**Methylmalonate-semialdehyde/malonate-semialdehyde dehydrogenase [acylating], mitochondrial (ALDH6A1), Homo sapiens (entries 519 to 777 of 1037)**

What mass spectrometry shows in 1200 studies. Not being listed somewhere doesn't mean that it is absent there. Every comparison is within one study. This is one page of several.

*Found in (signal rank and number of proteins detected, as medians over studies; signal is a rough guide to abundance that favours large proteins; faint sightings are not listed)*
* T cells: #1800 of 4000 (5 studies, 1500 to 2300)
* MDA-MB-231 cells: #2000 of 4900 (26 studies, middle half 1400 to 2900)
* Jurkat cells: #2400 of 6800 (11 studies, middle half 1900 to 3000)
* HFF-1 cells: #2500 of 7200 (2 studies, 2300 to 2600)
* LNCaP-abl cells: #1300 of 1900 (1 study)
* CD8+ CAR-T cells: #2300 of 6400 (1 study)
* urothelial cells (Homo sapiens with BK polyomavirus): #2600 of 7500 (1 study)
* LS174T cells: #2000 of 4700 (2 studies, 1700 to 2400)
* JeKo-1 cells: #2200 of 5500 (1 study)
* thrombus: #1400 of 2300 (1 study)
* PSN1 cells: #2800 of 8900 (1 study)
* SU-DIPGXIII cells: #1500 of 2600 (1 study)
* umbilical cord blood: #1400 of 2200 (1 study)
* A-498 cells: #2600 of 7400 (1 study)
* U1 cells (Homo sapiens with Human immunodeficiency virus 1): #2400 of 6400 (1 study)
* monocytes (Homo sapiens with Zika virus): #1600 of 2800 (1 study)
* macrophages: #1800 of 3600 (2 studies, 1200 to 2500)
* iPSC-derived endothelial cells: #2500 of 6700 (1 study)
* SW620 cells: #2500 of 6800 (3 studies, 1900 to 2600)
* BeWo b30 cells: #1900 of 4000 (1 study)
* pancreatic tumor epithelium: #1700 of 3200 (1 study)
* HK-2 cells: #2100 of 4600 (2 studies, 2000 to 2200)
* A549-hACE2 cells: #2500 of 6700 (1 study)
* iPSC-derived cardiomyocyte differentiation culture: #2000 of 4400 (1 study)
* MAST109 cells: #2900 of 8700 (1 study)
* brain microvascular endothelial cells: #2200 of 4900 (5 studies, 1600 to 4200)
* MEG-01 cells: #2700 of 7300 (2 studies, 2400 to 3000)
* AC16 cells: #2500 of 6500 (2 studies, 1800 to 3200)
* A549 cells (Homo sapiens with Severe acute respiratory syndrome coronavirus 2): #2400 of 6000 (2 studies, 1700 to 3200)
* LX-2 cells: #2700 of 7300 (2 studies, 2500 to 2900)
* GAMG cells: #2600 of 7000 (2 studies, 1400 to 3800)
* U251 cells: #2600 of 6600 (2 studies, 2300 to 2900)
* 3D bone model: #1800 of 3300 (1 study)
* lymphoma cell lines: #3000 of 9100 (1 study)
* dermal fibroblasts: #2400 of 5700 (8 studies, middle half 2100 to 2600)
* A549 cells (Homo sapiens with Simian adenovirus Y25 with Severe acute respiratory syndrome coronavirus 2): #2600 of 6400 (1 study)
* ALL-SIL cells: #1800 of 3300 (1 study)
* esophageal epithelium: #1600 of 2500 (1 study)
* Huh7 xenograft tumor (Homo sapiens with Mus musculus): #2100 of 4400 (1 study)
* ERα-CALUX cells: #2200 of 4700 (1 study)
* HT-29 cells: #2900 of 8300 (4 studies, 2100 to 3700)
* LPS141 cells: #2600 of 6600 (1 study)
* A549-hACE2 cells (Homo sapiens with Severe acute respiratory syndrome coronavirus 2): #2700 of 6700 (1 study)
* limbal epithelial stem cells: #2100 of 4100 (1 study)
* THP-1 macrophages: #2400 of 5500 (6 studies, 1700 to 3600)
* THP-1 cells: #2500 of 6000 (11 studies, middle half 2300 to 2900)
* Huh-7 Lunet cells: #1700 of 2700 (1 study)
* Ramos cells: #2400 of 5500 (4 studies, 1900 to 2600)
* KARPAS-45 cells: #1900 of 3400 (1 study)
* MOLT-4 cells: #2500 of 5600 (2 studies, 2200 to 2700)
* HFF-1 cells (Homo sapiens with Human betaherpesvirus 5): #2400 of 5100 (1 study)
* fibroblasts: #2700 of 6800 (5 studies, 1400 to 3200)
* HEK293A cells: #2200 of 4400 (1 study)
* K562 cells: #2800 of 7100 (12 studies, middle half 2600 to 3500)
* MCF7-TR cells: #1900 of 3100 (1 study)
* Flp-In 293 cells: #3000 of 7700 (1 study)
* OCI-AML2 cells: #2500 of 5200 (2 studies, 2100 to 2800)
* A549-ACE2 cells: #2600 of 5700 (3 studies, 2400 to 3900)
* sonicate fluid: #1800 of 2700 (1 study)
* U937 cells: #2600 of 5800 (5 studies, 1700 to 3700)
* SK-MEL-28 cells: #2900 of 7000 (2 studies, 1300 to 4400)
* Expi293F cells: #2000 of 3400 (1 study)
* HaCaT cells: #2800 of 6600 (5 studies, 1400 to 3200)
* SK-MEL-2 cells: #2800 of 6600 (1 study)
* SEM cells: #3100 of 8100 (1 study)
* RD cells: #3000 of 7700 (2 studies, 2600 to 3400)
* T-REx-293 cells: #3300 of 8900 (1 study)
* HFFF-TERT fibroblasts: #2900 of 6900 (2 studies, 2800 to 3000)
* OV231 cells: #3000 of 7200 (1 study)
* A549-ACE2 cells (Homo sapiens with Severe acute respiratory syndrome coronavirus 2): #2700 of 5700 (3 studies, 2300 to 3700)
* HFFF2 cells (Homo sapiens with Human betaherpesvirus 5): #2900 of 6800 (1 study)
* RKO cells: #3000 of 7000 (5 studies, 740 to 3700)
* ACH-3P cells: #1800 of 2600 (1 study)
* VL-17A cells: #2800 of 6100 (1 study)
* A673 cells: #2700 of 5900 (2 studies, 2700 to 2800)
* fibroblasts (Homo sapiens with human cytomegalovirus): #2900 of 6600 (1 study)
* UT-7 cells: #2700 of 5900 (1 study)
* A375 cells: #3200 of 8100 (3 studies, 2000 to 5900)
* skin fibroblasts: #2300 of 4100 (6 studies, 1200 to 3900)
* HaCaT cells (Homo sapiens with Human alphaherpesvirus 1): #2900 of 6600 (1 study)
* HMy2.C1R cells: #3200 of 7700 (1 study)
* IGROV1 cells: #2600 of 5200 (1 study)
* SIG-M5 cells: #2800 of 5800 (1 study)
* HPAC cells: #2800 of 6100 (1 study)
* enteroids: #2900 of 6300 (1 study)
* AC16 cells (Homo sapiens with Severe acute respiratory syndrome coronavirus 2): #2400 of 4400 (1 study)
* internal thoracic artery endothelial cells: #2000 of 3000 (1 study)
* HCT116 cells: #2900 of 6300 (19 studies, middle half 2600 to 3200)
* OVCAR-8 cells: #3000 of 6600 (1 study)
* HL-60 cells: #2700 of 5500 (2 studies, 2500 to 3000)
* SU.86.86 cells: #3300 of 7900 (1 study)
* H460 cells: #3000 of 6500 (1 study)
* skin organoid epidermis: #3100 of 7100 (1 study)
* T2 cells: #2600 of 4700 (1 study)
* Mast97 cells: #3500 of 8700 (1 study)
* teratoma: #2200 of 3400 (1 study)
* fibroblasts (Homo sapiens with Murine respirovirus): #3200 of 7300 (1 study)
* intermediate monocytes: #2400 of 4100 (1 study)
* AGS cells: #2700 of 5300 (3 studies, 2500 to 2800)
* HFFF-TERT fibroblasts (Homo sapiens with Vaccinia virus): #3100 of 6900 (2 studies, 3100 to 3200)
* neutrophils: #2100 of 3200 (3 studies, 1200 to 2800)
* HCT-15 cells: #2800 of 5400 (1 study)
* SK-OV-3 cells: #2700 of 4900 (1 study)
* low-density neutrophils: #2200 of 3200 (1 study)
* PL-21 cells: #2900 of 5700 (1 study)
* organotypic epidermis: #3100 of 6700 (1 study)
* AsPC-1 cells: #3200 of 6700 (1 study)
* HUVEC: #3400 of 7500 (4 studies, 890 to 3800)
* bronchial epithelial cells: #2600 of 4600 (2 studies, 1900 to 3400)
* SW48 cells: #2300 of 3400 (1 study)
* SD-1 cells: #3000 of 5700 (1 study)
* OCI-AML5 cells: #3000 of 5900 (1 study)
* activated CD4+ T cells: #2300 of 3400 (1 study)
* RCC4 cells: #3100 of 6300 (1 study)
* keratinocytes: #2600 of 4200 (4 studies, 2500 to 2900)
* 1321N1 cells: #4200 of 11000 (1 study)
* oral squamous cell carcinoma: #2700 of 4600 (1 study)
* microglia: #3400 of 7200 (1 study)
* urothelial tumoroids: #2500 of 3800 (1 study)
* T-ALL cells: #3600 of 7500 (1 study)
* cultured breast cell line: #3500 of 6900 (1 study)
* KG-1 cells: #3200 of 6000 (1 study)
* OKF6/TERT1 cells: #2700 of 4100 (1 study)
* cardiac fibroblasts: #2600 of 3900 (1 study)
* THP-1 cells (Homo sapiens with Semliki Forest virus): #2900 of 4900 (1 study)
* KCNR cells: #3900 of 8700 (1 study)
* ES-2 cells: #2900 of 4800 (1 study)
* BJ-5ta cells: #3400 of 6400 (1 study)
* SiHa cells (Homo sapiens with Human papillomavirus type 16): #2700 of 3900 (1 study)
* SCC13 cells: #2900 of 4400 (1 study)
* NB4 cells: #3400 of 6000 (1 study)
* LS1034 cells: #3900 of 7900 (1 study)
* Mono-Mac-6 cells: #3400 of 6000 (1 study)
* HLE-B3 cells: #3000 of 4600 (1 study)
* LM3 cells: #3200 of 5300 (1 study)
* SK-N-BE(2) cells: #3600 of 6600 (2 studies)
* RPE1 cells: #3200 of 5100 (2 studies, 2600 to 3700)
* 1BR3-hTERT cells: #3800 of 7400 (1 study)
* WM239A cells: #3800 of 7200 (1 study)
* LM2 cells: #3900 of 7400 (1 study)
* MM6 cells: #3600 of 5900 (1 study)
* HEL92.1.7 cells: #3500 of 5800 (1 study)
* OV81.2 cells: #4100 of 7200 (1 study)
* bronchial epithelial cells (Homo sapiens with Severe acute respiratory syndrome coronavirus 2): #3600 of 5400 (1 study)
* A549 cells (Homo sapiens with Human adenovirus C serotype 5): #3700 of 5600 (1 study)
* bronchial epithelial cells (Homo sapiens with Severe acute respiratory syndrome-related coronavirus): #3600 of 5400 (1 study)
* JHOC-5 cells: #4100 of 6900 (2 studies, 3400 to 4800)
* hTERT RPE-1 cells: #4400 of 7800 (2 studies, 3700 to 5100)
* intestinal epithelial cell monolayers: #3700 of 5500 (1 study)
* A549 cells (Homo sapiens with Influenza B virus): #3700 of 5300 (1 study)
* jejunal enteroids: #4100 of 6700 (1 study)
* TT cells: #4600 of 8100 (1 study)
* colon cancer cells: #4100 of 6100 (1 study)
* K029A cells: #4500 of 6600 (1 study)
* HT-1080 cells: #5000 of 8200 (1 study)
* NB1 cells: #5100 of 8300 (2 studies, 4600 to 5600)
* IMR-90 cells: #5100 of 7500 (1 study)

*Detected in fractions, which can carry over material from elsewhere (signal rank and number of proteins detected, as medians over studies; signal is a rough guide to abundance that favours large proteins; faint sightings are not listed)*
* brain, sarkosyl-insoluble fraction: #22 of 2500 (1 study)
* kidney tubulointerstitium, extracellular matrix-enriched fraction: #20 of 1500 (1 study)
* liver, low-speed pellet: #37 of 3600 (1 study)
* cerebral cortex, sarkosyl-insoluble fraction: #28 of 1800 (1 study)
* MCF-12F cells, mitochondria: #38 of 2100 (1 study)
* substantia nigra, synaptosomes: #28 of 1100 (1 study)
* glomerulus, cellular fraction: #48 of 2300 (1 study)
* retinal pigment epithelium, mitochondria-enriched fraction: #88 of 4100 (1 study)
* kidney tubulointerstitium, cellular fraction: #67 of 2000 (1 study)
* angular gyrus, sarkosyl-insoluble fraction: #160 of 7500 (1 study)
* liver, microsomes: #120 of 3800 (1 study)
* glomerulus, extracellular matrix-enriched fraction: #69 of 1100 (1 study)
* T47D cells, mitochondria: #97 of 2100 (1 study)
* angular gyrus, Sarkosyl-soluble fraction: #140 of 4000 (1 study)
* frontal cortex, aggregate-depleted supernatant: #93 of 1500 (1 study)
* spinal cord, synaptoneurosomes: #180 of 5500 (1 study)
* white matter, extracellular vesicles: #140 of 3500 (1 study)
* Brodmann area 39 cortex, sarkosyl-insoluble fraction: #97 of 1200 (1 study)
* brain, extracellular matrix: #100 of 1200 (1 study)
* podocytes, integrin adhesion complexes: #49 of 280 (1 study)
* liver, RIPA-soluble fraction: #150 of 2200 (1 study)
* liver, S9 fraction: #96 of 850 (1 study)
* cerebral cortex, synaptosomes: #97 of 840 (1 study)
* liver, mitochondria: #80 of 480 (1 study)
* spinal cord, insoluble fraction: #98 of 690 (1 study)
* cerebral cortex, synaptoneurosomes: #290 of 5400 (1 study)
* kidney organoids, extracellular matrix: #240 of 3500 (1 study)
* brain, total lysate: #130 of 1100 (1 study)
* cerebral cortex, insoluble fraction: #150 of 1200 (1 study)
* U2OS cells, mitochondrial membranes: #280 of 3600 (1 study)
* K562 cells, mitochondria: #280 of 3100 (1 study)
* stomach, ultrafiltrate fraction (<10 kDa): #100 of 410 (1 study)
* Caco-2 cells, membranes: #270 of 2600 (1 study)
* frontal cortex, high-speed pellet: #170 of 1100 (1 study)
* stomach, ultrafiltrate below 10 kDa: #220 of 1700 (1 study)
* substantia nigra pars compacta, neuromelanin granules: #190 of 1200 (1 study)
* substantia nigra, neuromelanin granules: #240 of 1800 (1 study)
* brain white matter, myelin: #380 of 4600 (1 study)
* MCF7 cells, nucleus: #180 of 980 (1 study)
* omentum, extracellular matrix: #170 of 730 (1 study)
* retina, lysis buffer extract: #420 of 4400 (1 study)
* parietal cortex, extracellular matrix: #160 of 590 (1 study)
* adipocytes, mitochondria: #300 of 2000 (1 study)
* kidney organoids, cellular fraction: #460 of 4100 (1 study)
* MDA-MB-231 cells, mitochondria: #340 of 2100 (1 study)
* middle frontal gyrus, membranes: #310 of 1700 (1 study)
* MCF7 cells, membrane and organelle fraction: #330 of 1800 (1 study)
* PC-3 cells, membranes: #530 of 4600 (1 study)
* MRC-5 cells, extracellular vesicles: #240 of 830 (1 study)
* SH-SY5Y cells, mitochondria: #460 of 3000 (1 study)
* gastric mucus, mucus: #260 of 970 (1 study)
* U2OS cells, mitochondria-enriched membranes: #550 of 3900 (1 study)
* SiHa cells, cytoplasm: #410 of 2200 (1 study)
* fibroblasts, mitochondria: #440 of 2300 (1 study)
* liver, RIPA-insoluble fraction: #360 of 1600 (1 study)
* HEK293T cells, mitochondria: #520 of 2800 (3 studies, 350 to 620)
* trophectoderm stem cells, nanovesicles: #460 of 2100 (1 study)
* blood plasma, depleted of abundant proteins: #650 of 3500 (2 studies, 210 to 1100)
* HEK293 cells, mitochondria: #660 of 3400 (5 studies, 370 to 1000)
* HEK293 cells, nucleoplasm: #690 of 3400 (1 study)
* hippocampus, lysis buffer extract: #780 of 4300 (1 study)
* MIA PaCa-2 cells, soluble fraction: #530 of 2000 (1 study)
* retina, RIPA buffer extract: #820 of 4600 (1 study)
* metastatic melanoma tissue, extracellular vesicles: #950 of 6000 (1 study)
* HEK293F cells, microsomes: #740 of 3500 (1 study)
* frontal cortex, sarkosyl-insoluble fraction: #590 of 2100 (1 study)
* U2OS cells, mitochondria: #580 of 2100 (1 study)
* cerebral cortex, microvessels: #1100 of 6100 (1 study)
* iPSC-derived cortical neurons, insoluble fraction: #840 of 3200 (1 study)
* HAP1 cells, mitochondria: #770 of 2700 (1 study)
* LAPC-4 cells, extracellular vesicles: #1100 of 5600 (1 study)
* HEK293 cells, soluble fraction: #980 of 4300 (1 study)
* fibroblasts, mitochondria-enriched membranes: #870 of 3100 (1 study)
* plasma cells, cell surface: #960 of 3500 (1 study)
* HEK293F cells, cytoplasm: #1300 of 5700 (1 study)
* engineered vascular tissue, ECM-enriched extract (guanidine): #1600 of 7800 (1 study)
* Huh7 cells, cytoplasm: #1400 of 5700 (1 study)
* hippocampus, RIPA buffer extract: #1200 of 4200 (1 study)
* foreskin fibroblasts, cytoplasm: #1500 of 5900 (1 study)
* engineered vascular tissue, soluble extract: #1800 of 8100 (1 study)
* fibroblasts, organelles: #1900 of 6700 (1 study)
* fibroblasts, organelles (Homo sapiens with Murine respirovirus): #2000 of 6700 (1 study)
* glioblastoma cells, mitochondria-associated membranes: #2200 of 7500 (1 study)

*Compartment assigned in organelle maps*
* mitochondrion: U2OS cells, NCI-H1975 cells, Flp-In 293 cells, MRC-5 cells, fibroblasts, HFFF2 cells, liver, HEK293 cells, THP-1 cells, iNeurons, iPSC-CMs, CFBE41o- cells, A549 cells

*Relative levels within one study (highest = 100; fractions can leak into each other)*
* prostate cancer cell lines 100, endometrium cancer cell lines 52, biliary tract cancer cell lines 47, ovary cancer cell lines 40, down to kidney cancer cell lines 14
* hCMEC/D3 cells plasma membrane 100, hCMEC/D3 cells crude membranes 93, HBMEC/ciB cells plasma membrane 38, HBMEC/ciB cells crude membranes 37
* MCF7 cells 100, LCC2 cells 90, SK-BR-3 cells 76, HCC70 cells 73, down to BT-549 cells 34
* T47D cells 100, MCF7 cells 59, HCC1419 cells 55, MDA-MB-157 cells 39, down to BT-20 cells 20
* MDA-MB-453 cells 100, SUM185PE cells 38, MDA-MB-231 cells 37, HCC1937 cells 28, down to BT-549 cells 18
* hepatocytes 100, Kupffer cells 10, hepatic stellate cells 1, liver sinusoidal endothelial cells 1
* induced pluripotent stem cells 100, RKO cells 51, HT-29 cells 50
* embryoid bodies 100, embryonic stem cells 57, foreskin fibroblasts 50
* embryoid bodies 100, embryonic stem cells 49, foreskin fibroblasts 44
* ME-1 cells 100, Kasumi-1 cells 68, OCI-AML3 cells 52, RS4;11 cells 50, down to PLB-985 cells 5
* RPMI-7951 cells 100, SK-MEL-3 cells 80, A375 cells 80, G-361 cells 75, down to SK-MEL-1 cells 24
* NALM-16 cells 100, TMD5 cells 89, MHH-CALL-4 cells 84, LC4-1 cells 83, down to PEER cells 30
* KYSE-270 cells 100, COR-L24 cells 98, SU.86.86 cells 58, TT cells 27
* Caco-2 cells membranes 100
* induced pluripotent stem cells 100, iPSC-derived endothelial cells 38, HUVEC 11
* SK-N-AS cells 100, Jurkat cells 71, HEK293T cells 59, CAL-33 cells 45
* adipocytes 100, white adipose tissue 60, stromal vascular fraction 42
* HEK293T cells 100, U2OS cells 91, RPE1 cells 48, HCT116 cells 47